## PC 21:4

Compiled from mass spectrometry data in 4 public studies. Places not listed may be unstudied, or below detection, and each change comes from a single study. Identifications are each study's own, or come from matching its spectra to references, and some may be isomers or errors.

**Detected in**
• blood plasma (Homo sapiens)  1 study
• kidney (Mus musculus)  1 study
• lung airways (Mus musculus)  1 study
• blood plasma (Rattus norvegicus)  1 study
• supraspinatus muscle (Rattus norvegicus)  1 study